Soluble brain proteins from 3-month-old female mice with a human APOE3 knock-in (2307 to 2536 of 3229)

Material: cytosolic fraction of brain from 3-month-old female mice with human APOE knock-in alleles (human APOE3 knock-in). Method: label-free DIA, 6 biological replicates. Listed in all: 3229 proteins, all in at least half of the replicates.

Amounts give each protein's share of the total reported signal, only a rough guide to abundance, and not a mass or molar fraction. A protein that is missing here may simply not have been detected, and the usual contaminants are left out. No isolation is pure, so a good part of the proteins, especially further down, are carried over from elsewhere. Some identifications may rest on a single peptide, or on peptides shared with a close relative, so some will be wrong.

• Purkinje cell protein 2 (Pcp2): 25 ppm, detected in 3 of 6
• Receptor-type tyrosine-protein phosphatase N2 (Ptprn2): 25 ppm, annotated in: cytoplasmic vesicle and secretory vesicle membrane
• N-alpha-acetyltransferase 50 (Naa50): 25 ppm, detected in 3 of 6, annotated in: cytoplasm and nucleus
• Diphosphomevalonate decarboxylase (Mvd): 25 ppm, detected in 3 of 6, annotated in: cytoplasm
• Vacuolar protein sorting-associated protein 33A (Vps33a): 25 ppm, detected in 3 of 6, annotated in: cytoplasmic vesicle and late endosome membrane
• Isoamyl acetate-hydrolyzing esterase 1 homolog (Iah1): 25 ppm, detected in 3 of 6
• Ribosome-binding protein 1 (Rrbp1): 25 ppm, annotated in: endoplasmic reticulum
• Cap-specific mRNA (nucleoside-2'-O-)-methyltransferase 1 (Cmtr1): 25 ppm, annotated in: nucleus
• Phosphatidylinositol 3,4,5-trisphosphate-dependent Rac exchanger 1 protein (Prex1): 25 ppm, annotated in: cytoplasm and cytosol
• Ral GTPase-activating protein subunit beta (Ralgapb): 25 ppm
• Kinesin-like protein KIF3A (Kif3a): 25 ppm, annotated in: cytoplasm and cytoskeleton
• Centrosomal protein of 170 kDa protein B (Cep170b): 25 ppm, detected in 3 of 6, annotated in: cytoplasm and cytoskeleton
• Rho-related GTP-binding protein RhoQ (Rhoq): 25 ppm, detected in 3 of 6, annotated in: cytoplasm and cell membrane
• tRNA-dihydrouridine(47) synthase [NAD(P)(+)]-like (Dus3l): 25 ppm
• Immunoglobulin-binding protein 1 (Igbp1): 25 ppm, annotated in: cytoplasm
• Rho GTPase-activating protein 23 (Arhgap23): 25 ppm, detected in 3 of 6
• Tetratricopeptide repeat protein 9B (Ttc9b): 25 ppm
• Acireductone dioxygenase (Adi1): 25 ppm, detected in 3 of 6, annotated in: cytoplasm and nucleus
• NADH dehydrogenase [ubiquinone] 1 alpha subcomplex subunit 10, mitochondrial (Ndufa10): 24 ppm, detected in 5 of 6, annotated in: mitochondrion
• cAMP-regulated phosphoprotein 19 (Arpp19): 24 ppm, detected in 3 of 6, annotated in: cytoplasm
• Syntaxin-binding protein 5-like (Stxbp5l): 24 ppm, detected in 3 of 6, annotated in: cytoplasm and cell membrane
• 5'-AMP-activated protein kinase catalytic subunit alpha-1 (Prkaa1): 24 ppm, detected in 3 of 6, annotated in: cytoplasm and nucleus
• Centriole, cilia and spindle-associated protein (Ccsap): 24 ppm, detected in 3 of 6, annotated in: cytoplasm and cytoskeleton
• Vacuolar protein-sorting-associated protein 36 (Vps36): 24 ppm, detected in 3 of 6, annotated in: cytoplasm and endosome
• Dystrophin (Dmd): 24 ppm, detected in 3 of 6, annotated in: cell membrane and sarcolemma
• 2-amino-3-ketobutyrate coenzyme A ligase, mitochondrial (Gcat): 24 ppm, annotated in: mitochondrion and nucleus
• Alpha-2-macroglobulin receptor-associated protein (Lrpap1): 24 ppm, detected in 3 of 6, annotated in: rough endoplasmic reticulum lumen and endoplasmic reticulum
• Transformer-2 protein homolog beta (Tra2b): 24 ppm, detected in 5 of 6, annotated in: nucleus
• 3-oxoacyl-[acyl-carrier-protein] reductase (Cbr4): 24 ppm, detected in 3 of 6, annotated in: mitochondrion
• Nardilysin (Nrdc): 24 ppm, detected in 3 of 6, annotated in: mitochondrion and cell projection
• Teneurin-1 (Tenm1): 24 ppm, detected in 3 of 6, annotated in: cell membrane and cytoplasm
• Protein furry homolog (Fry): 24 ppm, annotated in: cytoplasm and cytoskeleton
• Sodium-driven chloride bicarbonate exchanger (Slc4a10): 24 ppm, detected in 3 of 6, annotated in: basolateral cell membrane and apical cell membrane
• Aquaporin-4 (Aqp4): 24 ppm, detected in 3 of 6, annotated in: cell membrane and basolateral cell membrane
• Neurosecretory protein VGF (Vgf): 24 ppm, annotated in: secreted and cytoplasmic vesicle
• Syntaxin-binding protein 6 (Stxbp6): 24 ppm, detected in 3 of 6, annotated in: cytoplasm and membrane
• Leukocyte elastase inhibitor B (Serpinb1b): 24 ppm, detected in 3 of 6, annotated in: cytoplasm
• Gasdermin-E (Gsdme): 23 ppm, detected in 3 of 6, annotated in: cell membrane and cytoplasm
• Fucose mutarotase (Fuom): 23 ppm
• Tetratricopeptide repeat protein 7B (Ttc7b): 23 ppm, annotated in: cytoplasm and cytosol
• Phagosome assembly factor 1 (Phaf1): 23 ppm, annotated in: cytoplasm and preautophagosomal structure
• Disintegrin and metalloproteinase domain-containing protein 23 (Adam23): 23 ppm, detected in 3 of 6, annotated in: cell membrane and secreted
• Murinoglobulin-1 (Mug1): 23 ppm, detected in 3 of 6, annotated in: secreted
• Inositol-tetrakisphosphate 1-kinase (Itpk1): 23 ppm, detected in 3 of 6
• Syntaxin-binding protein 5 (Stxbp5): 23 ppm, detected in 3 of 6, annotated in: cytoplasm and cell membrane
• RILP-like protein 1 (Rilpl1): 23 ppm, annotated in: cytoplasm and cytosol
• Legumain (Lgmn): 23 ppm, detected in 3 of 6, annotated in: lysosome
• G-rich sequence factor 1 (Grsf1): 23 ppm, detected in 3 of 6, annotated in: mitochondrion
• Methionine-R-sulfoxide reductase B2, mitochondrial (Msrb2): 23 ppm, detected in 3 of 6, annotated in: mitochondrion
• Sodium/calcium exchanger 1 (Slc8a1): 23 ppm, detected in 3 of 6, annotated in: cell membrane
• Calpain small subunit 2 (Capns2): 23 ppm, detected in 3 of 6, annotated in: cytoplasm and cell membrane
• Serine/threonine-protein phosphatase 4 catalytic subunit (Ppp4c): 23 ppm, detected in 3 of 6, annotated in: cytoplasm and nucleus
• Serine/arginine-rich splicing factor 1 (Srsf1): 23 ppm, detected in 3 of 6, annotated in: cytoplasm and nucleus
• LRP chaperone MESD (Mesd): 23 ppm, detected in 3 of 6, annotated in: endoplasmic reticulum
• E3 ubiquitin-protein ligase HECTD1 (Hectd1): 23 ppm
• N-acylneuraminate-9-phosphatase (Nanp): 23 ppm
• E3 ubiquitin-protein ligase NEDD4-like (Nedd4l): 23 ppm, annotated in: cytoplasm and Golgi
• Oxysterol-binding protein-related protein 9 (Osbpl9): 23 ppm, detected in 3 of 6, annotated in: late endosome membrane and Golgi
• Protein LYRIC (Mtdh): 23 ppm, detected in 3 of 6, annotated in: endoplasmic reticulum and nucleus
• Galactose mutarotase (Galm): 23 ppm, detected in 3 of 6, annotated in: cytoplasm
• Vacuolar protein sorting-associated protein 28 homolog (Vps28): 23 ppm, annotated in: cell membrane and late endosome membrane
• Protein diaphanous homolog 1 (Diaph1): 22 ppm, annotated in: cell membrane and cell projection
• Actin-binding LIM protein 2 (Ablim2): 22 ppm, annotated in: cytoplasm
• Polypyrimidine tract-binding protein 1 (Ptbp1): 22 ppm, annotated in: nucleus
• Ras and Rab interactor 1 (Rin1): 22 ppm, annotated in: cytoplasm and membrane
• Tubulin gamma-1 chain (Tubg1): 22 ppm, annotated in: cytoplasm and cytoskeleton
• Protein S100-A5 (S100a5): 22 ppm
• Nesprin-1 (Syne1): 22 ppm, detected in 3 of 6, annotated in: nucleus and cytoplasm
• Peptidyl-prolyl cis-trans isomerase H (Ppih): 22 ppm, annotated in: nucleus and cytoplasm
• Vacuolar protein sorting-associated protein 16 homolog (Vps16): 22 ppm, detected in 3 of 6, annotated in: late endosome membrane and lysosome
• Apoptosis regulator BAX (Bax): 22 ppm, detected in 3 of 6, annotated in: mitochondrion and cytoplasm
• Cytosolic arginine sensor for mTORC1 subunit 2 (Castor2): 22 ppm, annotated in: cytoplasm and cytosol
• DnaJ homolog subfamily B member 2 (Dnajb2): 22 ppm, detected in 3 of 6, annotated in: cytoplasm and nucleus
• Charged multivesicular body protein 5 (Chmp5): 22 ppm, detected in 3 of 6, annotated in: cytoplasm and cytosol
• Rho guanine nucleotide exchange factor TIAM2 (Tiam2): 22 ppm, annotated in: cytoplasm and cell projection
• Eukaryotic translation initiation factor 1 (Eif1): 22 ppm, detected in 3 of 6, annotated in: cytoplasm
• WASH complex subunit 1 (Washc1): 22 ppm, detected in 5 of 6, annotated in: early endosome membrane and recycling endosome membrane
• Splicing factor 3B subunit 4 (Sf3b4): 22 ppm, annotated in: nucleus
• Megakaryocyte-associated tyrosine-protein kinase (Matk): 22 ppm, annotated in: cytoplasm and membrane
• 5'-AMP-activated protein kinase subunit gamma-1 (Prkag1): 22 ppm
• Acetoacetyl-CoA synthetase (Aacs): 22 ppm, detected in 3 of 6, annotated in: cytoplasm and cytosol
• Iron-sulfur cluster assembly factor IBA57, mitochondrial (Iba57): 22 ppm, annotated in: mitochondrion
• Phosphatidylinositol-3,5-bisphosphate 3-phosphatase MTMR2 (Mtmr2): 22 ppm, detected in 3 of 6, annotated in: cytoplasm and early endosome membrane
• NudC domain-containing protein 2 (Nudcd2): 22 ppm, annotated in: chromosome and centromere
• Exportin-T (Xpot): 21 ppm, annotated in: nucleus and cytoplasm
• Calcineurin B homologous protein 1 (Chp1): 21 ppm, detected in 3 of 6, annotated in: nucleus and cytoplasm
• Lysosomal protective protein (Ctsa): 21 ppm, detected in 3 of 6, annotated in: lysosome
• MICOS complex subunit Mic26 (Apoo): 21 ppm, detected in 3 of 6, annotated in: mitochondrion and endoplasmic reticulum
• MICOS complex subunit Mic60 (Immt): 21 ppm, detected in 4 of 6, annotated in: mitochondrion
• Phosphatidylinositol 4,5-bisphosphate 5-phosphatase A (Inpp5j): 21 ppm, detected in 3 of 6, annotated in: cytoplasm
• Target of rapamycin complex subunit LST8 (Mlst8): 21 ppm, annotated in: lysosome and cytoplasm
• Beta-chimaerin (Chn2): 21 ppm, annotated in: membrane
• Ubiquitin carboxyl-terminal hydrolase 47 (Usp47): 21 ppm, annotated in: cytoplasm
• BUB3-interacting and GLEBS motif-containing protein ZNF207 (Znf207): 21 ppm, detected in 3 of 6, annotated in: nucleus and chromosome
• BCAS3 microtubule associated cell migration factor (Bcas3): 21 ppm, detected in 3 of 6, annotated in: nucleus and cytoplasm
• Spondin-1 (Spon1): 21 ppm, detected in 3 of 6, annotated in: secreted and extracellular space
• BTB/POZ domain-containing protein 17 (Btbd17): 21 ppm, annotated in: secreted
• Ataxin-2 (Atxn2): 21 ppm, annotated in: cytoplasm
• Kinesin heavy chain isoform 5A (Kif5a): 21 ppm, detected in 3 of 6, annotated in: cytoplasm and perinuclear region
• Cold shock domain-containing protein C2 (Csdc2): 21 ppm, detected in 3 of 6, annotated in: nucleus and cytoplasm
• U6 snRNA-associated Sm-like protein LSm3 (Lsm3): 21 ppm, detected in 3 of 6, annotated in: nucleus
• Small ribosomal subunit protein mS34 (Mrps34): 21 ppm, detected in 3 of 6, annotated in: mitochondrion
• Katanin p60 ATPase-containing subunit A-like 1 (Katnal1): 21 ppm, detected in 3 of 6, annotated in: cytoplasm and cytoskeleton
• Small acidic protein (Smap): 21 ppm
• General transcription factor II-I (Gtf2i): 21 ppm, annotated in: cytoplasm and nucleus
• Proton myo-inositol cotransporter (Slc2a13): 21 ppm, annotated in: cell membrane
• GMP reductase 2 (Gmpr2): 21 ppm, detected in 3 of 6
• DnaJ homolog subfamily B member 11 (Dnajb11): 21 ppm, detected in 3 of 6, annotated in: endoplasmic reticulum
• NMDA receptor synaptonuclear signaling and neuronal migration factor (Nsmf): 21 ppm, detected in 3 of 6, annotated in: nucleus and cytoplasm
• Transmembrane emp24 domain-containing protein 9 (Tmed9): 21 ppm, detected in 3 of 6, annotated in: endoplasmic reticulum and Golgi
• NADH dehydrogenase [ubiquinone] iron-sulfur protein 4, mitochondrial (Ndufs4): 21 ppm, annotated in: mitochondrion
• Ubiquitin-like protein 4A (Ubl4a): 21 ppm, detected in 3 of 6, annotated in: cytoplasm and cytosol
• Branched-chain-amino-acid aminotransferase, mitochondrial (Bcat2): 21 ppm, detected in 3 of 6, annotated in: mitochondrion
• Glial fibrillary acidic protein (Gfap): 21 ppm, detected in 3 of 6, annotated in: cytoplasm
• Nucleosome assembly protein 1-like 5 (Nap1l5): 21 ppm, detected in 3 of 6, annotated in: nucleus
• Prefoldin subunit 5 (Pfdn5): 21 ppm, detected in 3 of 6, annotated in: nucleus
• Ras-related protein Rab-23 (Rab23): 21 ppm, detected in 3 of 6, annotated in: cell membrane and cytoplasm
• Amine oxidase [flavin-containing] B (Maob): 20 ppm, annotated in: mitochondrion
• Epimerase family protein SDR39U1 (Sdr39u1): 20 ppm
• Mitochondrial import receptor subunit TOM70 (Tomm70): 20 ppm, detected in 3 of 6, annotated in: mitochondrion
• Filamin-B (Flnb): 20 ppm, annotated in: cytoplasm and cell cortex
• Guanine nucleotide-exchange factor SEC12 (Preb): 20 ppm, detected in 3 of 6, annotated in: endoplasmic reticulum and nucleus
• Proenkephalin-A (Penk): 20 ppm, annotated in: cytoplasmic vesicle and secretory vesicle
• Lymphocyte antigen 6H (Ly6h): 20 ppm, annotated in: cell membrane
• Large ribosomal subunit protein eL43 (Rpl37a): 20 ppm, detected in 3 of 6, annotated in: cytoplasm
• NADH dehydrogenase [ubiquinone] 1 alpha subcomplex assembly factor 2 (Ndufaf2): 20 ppm, detected in 3 of 6, annotated in: mitochondrion
• Elongator complex protein 4 (Elp4): 20 ppm, annotated in: cytoplasm and nucleus
• Casein kinase I isoform delta (Csnk1d): 20 ppm, detected in 3 of 6, annotated in: cytoplasm and nucleus
• Inter-alpha-trypsin inhibitor heavy chain H3 (Itih3): 20 ppm, annotated in: secreted
• NAD-dependent protein deacylase sirtuin-5, mitochondrial (Sirt5): 20 ppm, detected in 3 of 6, annotated in: mitochondrion and cytoplasm
• 6-phosphofructo-2-kinase/fructose-2,6-bisphosphatase 2 (Pfkfb2): 20 ppm, detected in 3 of 6
• Arf-GAP with dual PH domain-containing protein 2 (Adap2): 20 ppm, detected in 3 of 6, annotated in: cytoplasm and cell membrane
• Lysosome-associated membrane glycoprotein 2 (Lamp2): 20 ppm, detected in 3 of 6, annotated in: lysosome and endosome membrane
• Transforming acidic coiled-coil-containing protein 1 (Tacc1): 20 ppm, detected in 3 of 6, annotated in: cytoplasm and nucleus
• Dynamin-like GTPase OPA1, mitochondrial (Opa1): 20 ppm, detected in 3 of 6, annotated in: mitochondrion
• Ubiquitin carboxyl-terminal hydrolase 10 (Usp10): 20 ppm, detected in 3 of 6, annotated in: cytoplasm and nucleus
• NFX1-type zinc finger-containing protein 1 (Znfx1): 20 ppm, detected in 3 of 6, annotated in: mitochondrion and cytoplasm
• Spermatogenesis-defective protein 39 homolog (Vipas39): 20 ppm, detected in 3 of 6, annotated in: cytoplasm and cytoplasmic vesicle
• Oxysterol-binding protein-related protein 8 (Osbpl8): 20 ppm, detected in 3 of 6, annotated in: endoplasmic reticulum and nucleus
• AP-1 complex subunit sigma-2 (Ap1s2): 20 ppm, detected in 3 of 6, annotated in: Golgi and cytoplasmic vesicle membrane
• Serine/arginine-rich splicing factor 7 (Srsf7): 20 ppm, detected in 3 of 6, annotated in: nucleus and cytoplasm
• Aftiphilin (Aftph): 20 ppm, annotated in: cytoplasm and perinuclear region
• Diacylglycerol kinase iota (Dgki): 20 ppm, annotated in: cell projection and axon
• Rho GTPase-activating protein 35 (Arhgap35): 20 ppm, detected in 3 of 6, annotated in: cytoplasm and cytoskeleton
• PiggyBac transposable element-derived protein 5 (Pgbd5): 19 ppm, detected in 3 of 6, annotated in: nucleus
• Unconventional myosin-VI (Myo6): 19 ppm, detected in 3 of 6, annotated in: Golgi and nucleus
• Adhesion G protein-coupled receptor L3 (Adgrl3): 19 ppm, annotated in: cell membrane and postsynaptic cell membrane
• E3 ubiquitin-protein ligase HECW2 (Hecw2): 19 ppm, detected in 3 of 6, annotated in: cytoplasm and cytoskeleton
• Peptidyl-prolyl cis-trans isomerase-like 1 (Ppil1): 19 ppm, detected in 3 of 6, annotated in: nucleus
• ERC protein 2 (Erc2): 19 ppm, detected in 3 of 6, annotated in: cytoplasm and synapse
• Protein archease (Zbtb8os): 19 ppm, detected in 3 of 6
• WD repeat-containing protein 41 (Wdr41): 19 ppm, detected in 3 of 6, annotated in: cytoplasm
• Synaptotagmin-12 (Syt12): 19 ppm, detected in 3 of 6, annotated in: cytoplasmic vesicle and secretory vesicle
• Receptor-type tyrosine-protein phosphatase-like N (Ptprn): 19 ppm, annotated in: membrane and cytoplasmic vesicle
• NADH-ubiquinone oxidoreductase chain 5 (Mtnd5): 19 ppm, annotated in: mitochondrion
• Nuclear receptor-interacting protein 2 (Nrip2): 19 ppm, detected in 3 of 6, annotated in: nucleus
• Proteasomal ubiquitin receptor ADRM1 (Adrm1): 19 ppm, detected in 3 of 6, annotated in: cytoplasm and nucleus
• Protein Noxp20 (Fam114a1): 19 ppm, detected in 3 of 6, annotated in: cytoplasm
• Cadherin-13 (Cdh13): 19 ppm, detected in 3 of 6, annotated in: cell membrane and cytoplasm
• Threonine synthase-like 1 (Thnsl1): 19 ppm, detected in 3 of 6
• Calmodulin-regulated spectrin-associated protein 3 (Camsap3): 19 ppm, detected in 3 of 6, annotated in: cytoplasm and cytoskeleton
• Actin-histidine N-methyltransferase (Setd3): 19 ppm, detected in 3 of 6, annotated in: cytoplasm and nucleus
• Mitotic checkpoint protein BUB3 (Bub3): 19 ppm, detected in 3 of 6, annotated in: nucleus and chromosome
• Retinoid-inducible serine carboxypeptidase (Scpep1): 19 ppm, annotated in: secreted
• Protein phosphatase PTC7 homolog (Pptc7): 19 ppm, detected in 3 of 6, annotated in: mitochondrion
• CD166 antigen (Alcam): 19 ppm, detected in 3 of 6, annotated in: cell membrane and cell projection
• Phosphatidylinositol-3-phosphate phosphatase MTMR7 (Mtmr7): 19 ppm, detected in 3 of 6, annotated in: cytoplasm and endomembrane system
• Dihydropyrimidinase (Dpys): 19 ppm, detected in 3 of 6
• Rho GTPase-activating protein 32 (Arhgap32): 19 ppm, annotated in: postsynaptic density and cell projection
• Bridge-like lipid transfer protein family member 3B (Bltp3b): 18 ppm, annotated in: cytoplasm and cytosol
• SLIT-ROBO Rho GTPase-activating protein 3 (Srgap3): 18 ppm, detected in 3 of 6
• BolA-like protein 2 (Bola2): 18 ppm, detected in 3 of 6, annotated in: cytoplasm and nucleus
• Coiled-coil domain-containing protein 136 (Ccdc136): 18 ppm, detected in 3 of 6, annotated in: cytoplasmic vesicle and secretory vesicle
• ATP-binding cassette sub-family F member 1 (Abcf1): 18 ppm, annotated in: cytoplasm and nucleus
• Serine/threonine-protein kinase Nek7 (Nek7): 18 ppm, detected in 3 of 6, annotated in: nucleus and cytoplasm
• Ubiquitin-associated and SH3 domain-containing protein B (Ubash3b): 18 ppm, detected in 3 of 6, annotated in: cytoplasm and nucleus
• Bisphosphoglycerate mutase (Bpgm): 18 ppm, detected in 3 of 6
• Vesicle-associated membrane protein 4 (Vamp4): 18 ppm, detected in 3 of 6, annotated in: Golgi
• Dedicator of cytokinesis protein 3 (Dock3): 18 ppm, detected in 3 of 6, annotated in: cytoplasm
• Protein phosphatase 1 regulatory subunit 1A (Ppp1r1a): 18 ppm, detected in 3 of 6
• N-acetylneuraminate lyase (Npl): 18 ppm, detected in 3 of 6, annotated in: cytoplasm
• Seizure 6-like protein 2 (Sez6l2): 18 ppm, detected in 3 of 6, annotated in: cell membrane and endoplasmic reticulum
• Protein S100-A11 (S100a11): 18 ppm, detected in 5 of 6, annotated in: cytoplasm and nucleus
• Sodium-dependent proline transporter (Slc6a7): 18 ppm, detected in 3 of 6, annotated in: synaptic cell membrane
• Elongation factor G, mitochondrial (Gfm1): 18 ppm, detected in 3 of 6, annotated in: mitochondrion
• ATP synthase peripheral stalk subunit d, mitochondrial (Atp5pd): 18 ppm, detected in 3 of 6, annotated in: mitochondrion
• U8 snoRNA-decapping enzyme (Nudt16): 18 ppm, detected in 3 of 6, annotated in: nucleus and nucleolus
• Signal transducer and activator of transcription 1 (Stat1): 18 ppm, detected in 3 of 6, annotated in: cytoplasm and nucleus
• Casein kinase I isoform alpha (Csnk1a1): 18 ppm, detected in 3 of 6, annotated in: cytoplasm and cytoskeleton
• WASH complex subunit 5 (Washc5): 18 ppm, annotated in: cytoplasm and cytosol
• Ribosomal protein S6 kinase alpha-5 (Rps6ka5): 18 ppm, detected in 3 of 6, annotated in: nucleus
• SH2/SH3 adapter protein Nck1 (Nck1): 18 ppm, detected in 3 of 6, annotated in: cytoplasm and endoplasmic reticulum
• DDB1- and CUL4-associated factor 7 (Dcaf7): 18 ppm, detected in 3 of 6, annotated in: cytoplasm and nucleus
• Uridine-cytidine kinase-like 1 (Uckl1): 18 ppm, detected in 3 of 6, annotated in: cytoplasm and nucleus
• Nuclear mitotic apparatus protein 1 (Numa1): 18 ppm, detected in 3 of 6, annotated in: nucleus and nucleoplasm
• Glycine amidinotransferase, mitochondrial (Gatm): 18 ppm, detected in 3 of 6, annotated in: mitochondrion
• Golgi resident protein GCP60 (Acbd3): 18 ppm, detected in 3 of 6, annotated in: Golgi and mitochondrion
• Tau-tubulin kinase 1 (Ttbk1): 17 ppm, detected in 3 of 6, annotated in: cytoplasm
• Glutathione S-transferase P 2 (Gstp2): 17 ppm, detected in 3 of 6
• Zinc finger ZZ-type and EF-hand domain-containing protein 1 (Zzef1): 17 ppm
• RNA binding protein fox-1 homolog 3 (Rbfox3): 17 ppm, annotated in: nucleus and cytoplasm
• Zinc finger and BTB domain-containing protein 18 (Zbtb18): 17 ppm, detected in 4 of 6, annotated in: nucleus
• Sodium-coupled neutral amino acid transporter 3 (Slc38a3): 17 ppm, detected in 3 of 6, annotated in: cell membrane and basolateral cell membrane
• WD repeat-containing protein 5 (Wdr5): 17 ppm, annotated in: nucleus
• RNA-binding protein 39 (Rbm39): 17 ppm, detected in 3 of 6, annotated in: nucleus
• Exocyst complex component 2 (Exoc2): 17 ppm, detected in 3 of 6, annotated in: midbody and midbody ring
• Phosphatidylinositol 4-phosphate 5-kinase type-1 alpha (Pip5k1a): 17 ppm, detected in 4 of 6, annotated in: cell membrane and cytoplasm
• PDZ and LIM domain protein 1 (Pdlim1): 17 ppm, detected in 3 of 6, annotated in: cytoplasm and cytoskeleton
• Probable aminopeptidase NPEPL1 (Npepl1): 17 ppm
• Cytochrome c oxidase subunit 1 (Mtco1): 17 ppm, annotated in: mitochondrion
• Vitamin D-binding protein (Gc): 17 ppm, annotated in: secreted
• Calmodulin-regulated spectrin-associated protein 1 (Camsap1): 17 ppm, detected in 3 of 6, annotated in: cytoplasm and cytoskeleton
• Myocardin-related transcription factor B (Mrtfb): 17 ppm, detected in 3 of 6, annotated in: nucleus
• Catenin alpha-2 (Ctnna2): 17 ppm, annotated in: cell membrane and cytoplasm
• Serine/threonine-protein phosphatase 6 regulatory ankyrin repeat subunit A (Ankrd28): 17 ppm, detected in 3 of 6, annotated in: nucleus and nucleoplasm
• Transmembrane protein 14C (Tmem14c): 17 ppm, detected in 3 of 6, annotated in: mitochondrion
• Trafficking protein particle complex subunit 12 (Trappc12): 17 ppm, detected in 3 of 6, annotated in: endoplasmic reticulum and nucleus
• NADH dehydrogenase [ubiquinone] iron-sulfur protein 2, mitochondrial (Ndufs2): 17 ppm, detected in 3 of 6, annotated in: mitochondrion
• Translation initiation factor eIF2B subunit alpha (Eif2b1): 17 ppm, annotated in: cytoplasm and cytosol
• E3 ubiquitin-protein ligase RNF123 (Rnf123): 17 ppm, annotated in: cytoplasm
• DIS3-like exonuclease 2 (Dis3l2): 17 ppm, detected in 5 of 6, annotated in: cytoplasm and p-body
• Trafficking protein particle complex subunit 2-like protein (Trappc2l): 17 ppm, detected in 3 of 6, annotated in: cytoplasm and perinuclear region
• RalBP1-associated Eps domain-containing protein 2 (Reps2): 17 ppm, detected in 3 of 6, annotated in: cytoplasm
• Choline O-acetyltransferase (Chat): 17 ppm, detected in 3 of 6
• Zinc finger RNA-binding protein (Zfr): 17 ppm, detected in 5 of 6, annotated in: nucleus and cytoplasm
• Endothelial differentiation-related factor 1 (Edf1): 16 ppm, detected in 3 of 6, annotated in: cytoplasm and nucleus
• Transmembrane protein 263 (Tmem263): 16 ppm, detected in 3 of 6, annotated in: membrane
• Mitochondrial carrier homolog 2 (Mtch2): 16 ppm, detected in 3 of 6, annotated in: mitochondrion
• Neuroligin-2 (Nlgn2): 16 ppm, detected in 3 of 6, annotated in: cell membrane and postsynaptic cell membrane
• Coiled-coil domain-containing protein 92 (Ccdc92): 16 ppm, detected in 3 of 6, annotated in: cytoplasm and cytoskeleton